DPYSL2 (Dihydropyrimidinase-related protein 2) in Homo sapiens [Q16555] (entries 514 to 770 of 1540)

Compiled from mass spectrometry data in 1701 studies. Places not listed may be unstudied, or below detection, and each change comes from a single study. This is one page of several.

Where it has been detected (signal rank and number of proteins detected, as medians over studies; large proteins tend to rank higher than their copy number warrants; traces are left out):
  SIG-M5 cells  #470 of 5800 (1 study)
  lung fibroblasts on scaffold  #120 of 390 (1 study)
  jaw bone  #85 of 190 (1 study)
  Caki-2 cells  #290 of 2100 (2 studies, 260 to 310)
  OCI cells  #340 of 2900 (1 study)
  skull  #410 of 4200 (2 studies, 300 to 520)
  podocytes  #320 of 2700 (2 studies, 260 to 390)
  BJ fibroblasts  #310 of 2500 (1 study)
  IMR-90 cells  #540 of 7500 (1 study)
  umbilical vein endothelial cells  #410 of 4100 (6 studies, 160 to 660)
  HUVEC-CS cells  #490 of 5900 (1 study)
  myotubes  #320 of 2500 (3 studies, 97 to 330)
  bladder cancer cell lines  #440 of 4900 (1 study)
  pancreatic tumor epithelium  #360 of 3200 (1 study)
  interventricular septum  #470 of 5400 (1 study)
  astrocytes (Homo sapiens with Human immunodeficiency virus 1 with Severe acute respiratory syndrome coronavirus 2)  #480 of 5600 (1 study)
  iPSC-derived endothelial cells  #530 of 6700 (1 study)
  MFM223 and MDA-MB-231 cells  #540 of 6900 (1 study)
  intrahepatic cholangiocarcinoma cell lines  #330 of 2700 (1 study)
  thymus  #360 of 3100 (1 study)
  AML cells  #500 of 6000 (3 studies, 200 to 1200)
  thyroid  #290 of 1900 (2 studies, 260 to 310)
  keratinocytes  #420 of 4100 (6 studies, 360 to 1100)
  LP-1 cells  #590 of 8100 (1 study)
  thrombus  #280 of 1800 (2 studies)
  HPAC cells  #320 of 2400 (3 studies, 140 to 340)
  Calu-3 cells (Homo sapiens with Severe acute respiratory syndrome coronavirus 2)  #570 of 7400 (4 studies, 300 to 710)
  breast tumor  #380 of 3200 (9 studies, middle half 230 to 620)
  U1 cells (Homo sapiens with Human immunodeficiency virus 1)  #530 of 6400 (1 study)
  stem cell-derived cerebral organoids  #500 of 5600 (1 study)
  THP-1 cells  #470 of 4800 (17 studies, middle half 300 to 780)
  patient-derived tumoroids  #550 of 6600 (1 study)
  naive pluripotent stem cells  #450 of 4300 (1 study)
  lymphoma cell lines  #650 of 9100 (1 study)
  head and neck squamous cell carcinoma tumor  #660 of 9200 (1 study)
  H226 cells  #390 of 3100 (1 study)
  RH36 cells  #450 of 4300 (1 study)
  iPSC-derived cardiomyocytes  #470 of 4600 (8 studies, middle half 330 to 680)
  temporal artery  #450 of 4200 (1 study)
  abdominal aorta  #170 of 600 (1 study)
  UPMM2 cells  #380 of 3000 (1 study)
  trophoblast stem cells  #510 of 5200 (2 studies, 110 to 910)
  OPM-2 cells  #640 of 8100 (1 study)
  22Rv1 cells  #500 of 5100 (9 studies, middle half 240 to 680)
  urothelial cells  #610 of 7500 (1 study)
  peritoneum  #130 of 320 (1 study)
  cardiac microtissue  #410 of 3300 (1 study)
  blood platelets  #360 of 2600 (4 studies, 280 to 460)
  bronchial epithelial cells  #430 of 3600 (2 studies, 420 to 430)
  RD cells (Homo sapiens with Enterovirus A71)  #360 of 2600 (1 study)
  A375 cells  #540 of 5600 (16 studies, middle half 330 to 870)
  adipocytes  #440 of 3700 (2 studies, 140 to 740)
  C-28/I2 cells  #450 of 3800 (1 study)
  myocardium  #380 of 2800 (1 study)
  THP-1 cells (Homo sapiens with Semliki Forest virus)  #510 of 4900 (1 study)
  cultured cancer cells  #670 of 8300 (1 study)
  lymph node  #330 of 2000 (1 study)
  colorectal tumor  #470 of 4000 (5 studies, 210 to 870)
  bone marrow-derived mesenchymal stromal cells  #190 of 650 (1 study)
  MCF10A cells  #440 of 3400 (11 studies, middle half 230 to 520)
  LNCaP AI cells  #620 of 6700 (1 study)
  KG-1a cells  #580 of 6000 (1 study)
  urinary bladder  #420 of 3100 (2 studies, 230 to 610)
  A549-ACE2 cells (Homo sapiens with Severe acute respiratory syndrome coronavirus 2)  #570 of 5700 (3 studies, 86 to 600)
  peripheral blood AML blasts  #560 of 5500 (1 study)
  pancreas  #450 of 3600 (6 studies, 390 to 850)
  SK-MEL-239 cells  #520 of 4700 (1 study)
  WaGa cells (Homo sapiens with Merkel cell polyomavirus)  #490 of 4200 (1 study)
  HSMM-C3 cells  #490 of 4100 (1 study)
  oral squamous cell carcinoma  #520 of 4600 (1 study)
  intervertebral disc  #290 of 1400 (1 study)
  urothelial cells (Homo sapiens with BK polyomavirus)  #670 of 7500 (1 study)
  HFE145 cells  #380 of 2400 (1 study)
  MIA PaCa-2 cells  #550 of 5000 (12 studies, middle half 370 to 780)
  JJN-3 cells  #720 of 8400 (1 study)
  JeKo-1 cells  #580 of 5500 (1 study)
  Huh7 cells (Homo sapiens with SARS coronavirus)  #630 of 6500 (1 study)
  pluripotent stem cells  #590 of 5600 (1 study)
  peripheral blood leukemia cells  #600 of 5600 (3 studies, 400 to 820)
  HT-29 cells  #690 of 7500 (5 studies, 660 to 780)
  SK-MEL-2 cells  #640 of 6600 (1 study)
  Huh7 cells (Homo sapiens with Poliovirus)  #340 of 1800 (1 study)
  pelvis bone marrow  #600 of 5500 (1 study)
  ascending colon  #380 of 2300 (1 study)
  gastric tumor tissue immune cells  #330 of 1600 (1 study)
  pancreatic cancer cell lines  #480 of 3500 (1 study)
  NCI-H1650 cells  #470 of 3300 (1 study)
  OKF6/TERT1 cells  #520 of 4100 (1 study)
  nasal mucosa  #400 of 2400 (2 studies, 180 to 620)
  cultured breast cell line  #690 of 6900 (1 study)
  EBC-1 cells  #580 of 5000 (2 studies, 460 to 710)
  bile duct  #440 of 2800 (2 studies, 190 to 680)
  SW1463 cells  #770 of 8600 (1 study)
  pelvis  #610 of 5400 (1 study)
  AGS cells  #610 of 5300 (3 studies, 550 to 660)
  SeAx cells  #490 of 3500 (1 study)
  lymphoblastoid cells  #500 of 3600 (2 studies, 380 to 630)
  colorectal adenoma  #600 of 5200 (2 studies, 450 to 760)
  outer annulus fibrosus  #330 of 1500 (1 study)
  breast milk  #180 of 460 (1 study)
  osteosarcoma cells  #710 of 7100 (1 study)
  epidermis of skin equivalent  #510 of 3700 (1 study)
  MKL-1 cells (Homo sapiens with Merkel cell polyomavirus)  #530 of 3900 (1 study)
  A549-ACE2 cells  #640 of 5700 (3 studies, 96 to 690)
  uterosacral ligament  #250 of 870 (1 study)
  MUTZ-3 cells  #550 of 4200 (1 study)
  CD4+CCR6+ T cells  #600 of 5000 (1 study)
  Caco-2 cells  #570 of 4500 (7 studies, 120 to 920)
  SUP-T1 cells  #440 of 2700 (2 studies, 330 to 560)
  NCI-H929 cells  #790 of 8500 (1 study)
  BLM cells  #760 of 7700 (1 study)
  KMS-34 cells  #590 of 4700 (1 study)
  oral squamous cell carcinoma tissue  #360 of 1700 (1 study)
  Mono-Mac-6 cells  #670 of 6000 (1 study)
  metastatic tumor  #400 of 2100 (1 study)
  Kasumi-1 cells  #570 of 4300 (2 studies, 550 to 600)
  OCI-Ly1 cells  #780 of 7900 (1 study)
  CD4+ T cells  #640 of 5200 (4 studies, 460 to 2500)
  Capan-2 cells  #430 of 2400 (3 studies, 340 to 890)
  colon cancer cells  #700 of 6100 (1 study)
  CD34+ bone marrow cells  #570 of 4100 (1 study)
  KYSE-270 cells  #810 of 8300 (1 study)
  MelJuSo cells  #640 of 5000 (2 studies, 320 to 960)
  bone marrow leukemic blasts  #420 of 2200 (1 study)
  hepatic progenitor cells  #530 of 3400 (1 study)
  Ishikawa cells  #670 of 5400 (2 studies, 370 to 960)
  Ramos cells  #610 of 4500 (5 studies, 530 to 840)
  B cells  #490 of 2900 (3 studies, 350 to 830)
  pancreatic stroma  #410 of 2000 (1 study)
  organotypic epidermis  #760 of 6700 (1 study)
  macrophages  #560 of 3600 (2 studies, 280 to 840)
  occipital artery  #600 of 4200 (1 study)
  CHME3 cells  #580 of 3800 (1 study)
  Huh7 cells (Homo sapiens with Zika virus)  #400 of 1800 (1 study)
  1BR3-hTERT cells  #810 of 7400 (1 study)
  oocytes  #410 of 1900 (1 study)
  memory T cells  #710 of 5500 (1 study)
  articular cartilage  #240 of 630 (3 studies, 120 to 360)
  Huh7 cells (Homo sapiens with MERS coronavirus)  #800 of 6900 (1 study)
  kidney perfusate  #170 of 310 (1 study)
  D283 Med cells  #960 of 9600 (1 study)
  trophectoderm-like cells  #910 of 8600 (1 study)
  Caki-1 cells  #460 of 2200 (3 studies, 420 to 690)
  T-ALL cells  #680 of 4800 (2 studies, 440 to 930)
  liver spheroids  #600 of 3700 (2 studies, 260 to 950)
  CD4+ CAR-T cells  #710 of 5100 (1 study)
  giant cell tumor of bone cells  #840 of 7000 (1 study)
  ME-1 cells  #760 of 5800 (1 study)
  jejunal mucosa  #800 of 6400 (1 study)
  MM6 cells  #770 of 5900 (1 study)
  OV81.2 cells  #850 of 7200 (1 study)
  NCI-H23 cells  #740 of 5400 (2 studies, 400 to 1100)
  medulla-derived Silk-Ovarioids  #240 of 580 (1 study)
  triple-negative breast cancer cells  #480 of 2300 (1 study)
  WPMY-1 cells  #560 of 3100 (1 study)
  CHP-212 cells  #440 of 1900 (1 study)
  QBI-293 cells  #850 of 7000 (1 study)
  limbal epithelial stem cells  #660 of 4100 (1 study)
  liver  #710 of 4700 (20 studies, middle half 500 to 980)
  iPSC-derived cardioids  #700 of 4600 (1 study)
  prostate tumor xenograft  #400 of 1500 (1 study)
  Calu-3 cells  #900 of 7400 (2 studies, 630 to 1200)
  terminal ileum  #410 of 1500 (1 study)
  mural thrombus  #440 of 1700 (1 study)
  breast cell lines  #510 of 2300 (1 study)
  distal colon  #420 of 1600 (1 study)
  ovarian clear cell carcinoma cells  #830 of 6100 (1 study)
  esophagus  #620 of 3400 (5 studies, 230 to 1300)
  HEK293 cells  #790 of 5500 (51 studies, middle half 590 to 1300)
  OECM-1 cells  #870 of 6700 (1 study)
  prostate cancer organoids  #890 of 7100 (1 study)
  MKN cells  #500 of 2200 (1 study)
  colon goblet cells  #880 of 6800 (1 study)
  Flp-In 293 cells  #940 of 7700 (1 study)
  SK-MEL-28 cells  #900 of 7000 (2 studies, 700 to 1100)
  CFPAC-1 cells  #500 of 2200 (2 studies, 460 to 550)
  JHOC-5 cells  #900 of 6900 (2 studies, 820 to 970)
  AMO-1 cells  #680 of 3900 (2 studies, 650 to 710)
  T24 cells  #720 of 4400 (4 studies, 430 to 1900)
  hCMEC/D3 cells  #810 of 5500 (2 studies, 530 to 1100)
  H1792 cells  #590 of 2900 (1 study)
  HEK293 Flp-In cells  #1000 of 8400 (1 study)
  HCT116 cells  #800 of 5300 (33 studies, middle half 610 to 1300)
  CD8+ CAR-T cells  #890 of 6400 (1 study)
  vertebra  #840 of 5700 (1 study)
  proximal colon  #450 of 1600 (1 study)
  conventional CD4+ T cells  #620 of 3000 (1 study)
  RKO cells  #830 of 5200 (9 studies, middle half 730 to 990)
  T-REx-293 cells  #970 of 7100 (2 studies, 330 to 1600)
  umbilical cord blood  #540 of 2200 (1 study)
  UPMM3 cells  #660 of 3200 (1 study)
  C3A cells  #680 of 3400 (1 study)
  HaCaT cells (Homo sapiens with Human alphaherpesvirus 1)  #900 of 5800 (1 study)
  Merkel cell carcinoma xenograft tumor (Homo sapiens with Mus musculus)  #1200 of 11000 (1 study)
  RC-K8 cells  #1000 of 7800 (1 study)
  bronchoalveolar lavage fluid  #510 of 1800 (5 studies, 320 to 660)
  bone marrow  #740 of 3800 (2 studies, 620 to 860)
  cortex-derived Silk-Ovarioids  #290 of 580 (1 study)
  leukemic stem/progenitor cells  #1100 of 7800 (1 study)
  intracellular in epithelial cells (Pseudomonas aeruginosa with Homo sapiens)  #790 of 4200 (1 study)
  pancreatic cancer cells  #960 of 6300 (3 studies, 360 to 1100)
  soleus muscle  #830 of 4700 (2 studies, 760 to 900)
  CuFi-5 cells  #740 of 3700 (1 study)
  vertebra bone marrow  #900 of 5400 (1 study)
  NUGC cells  #580 of 2200 (1 study)
  HGEK-16 gingival keratinocytes (Homo sapiens with Aggregatibacter aphrophilus with Aggregatibacter actinomycetemcomitans)  #710 of 3300 (1 study)
  HPDE cells  #620 of 2500 (1 study)
  Huh7 xenograft tumor (Homo sapiens with Mus musculus)  #830 of 4400 (1 study)
  lymph node perfusate  #480 of 1500 (1 study)
  blood neutrophils  #740 of 3500 (10 studies, middle half 430 to 1100)
  bile  #570 of 2000 (2 studies, 550 to 590)
  H441 cells  #1100 of 7600 (3 studies, 830 to 2000)
  Hep3B2.1-7 cells  #1000 of 6600 (1 study)
  HEK293A cells  #850 of 4400 (1 study)
  rectal cancer  #810 of 4000 (1 study)
  nucleus pulposus  #370 of 830 (1 study)
  Huh7 cells (Homo sapiens with Dengue virus)  #550 of 1800 (1 study)
  A375R cells  #970 of 5600 (1 study)
  H1299 cells  #1100 of 7300 (3 studies, 760 to 1300)
  LNCaP-abl cells  #570 of 1900 (1 study)
  exocrine pancreas  #1000 of 5800 (2 studies, 860 to 1200)
  MCF7-TR cells  #750 of 3100 (1 study)
  intracranial artery  #280 of 420 (1 study)
  HEL92.1.7 cells  #1000 of 5800 (1 study)
  germinal vesicle oocytes  #1000 of 6000 (1 study)
  HaCaT cells  #770 of 3200 (8 studies, middle half 600 to 980)
  HMC3 cells  #1200 of 8100 (2 studies, 870 to 1600)
  T cells  #840 of 3700 (7 studies, 540 to 1600)
  HGEK-16 gingival keratinocytes  #770 of 3100 (1 study)
  leukocytes  #410 of 880 (1 study)
  duodenum  #510 of 1300 (2 studies, 490 to 520)
  SET-2 cells  #1100 of 5900 (1 study)
  inner annulus fibrosus  #440 of 970 (1 study)
  HL-60 cells  #1000 of 5500 (4 studies, 590 to 1500)
  lens capsule  #370 of 680 (2 studies, 190 to 540)
  HEK293T cells  #1000 of 5200 (47 studies, middle half 780 to 1300)
  VCaP cells  #1100 of 6300 (2 studies, 1000 to 1200)
  induced hepatocytes  #1100 of 5900 (1 study)
  EGI-1 cells  #1100 of 5800 (1 study)
  chronic lymphocytic leukemia cells  #900 of 3800 (3 studies, 400 to 980)
  BeWo b30 cells  #920 of 4000 (1 study)
  HGEK-16 gingival keratinocytes (Homo sapiens with Aggregatibacter aphrophilus)  #850 of 3300 (1 study)
  premotor cortex  #900 of 3700 (1 study)
  gastric tumor tissue  #570 of 1500 (1 study)
  prostate cancer cells  #1300 of 7100 (3 studies, 590 to 1300)
  CD8+ T cells  #730 of 2400 (4 studies, 410 to 1100)
  outer foreskin  #370 of 600 (1 study)
  gingival crevicular fluid (Homo sapiens with microbial community)  #750 of 2500 (1 study)
  follicular fluid  #480 of 980 (1 study)
  uterine fluid  #750 of 2400 (1 study)
  drain fluid  #590 of 1500 (1 study)
  intestine  #750 of 2400 (2 studies, 710 to 780)
  inner foreskin  #370 of 580 (1 study)
  AML blasts  #1200 of 5800 (2 studies, 420 to 1900)
  DAOY cells  #1200 of 5900 (2 studies, 640 to 1800)
  neutrophils  #860 of 3100 (4 studies, 760 to 1000)
  NCI-H1568 cells  #1300 of 7200 (1 study)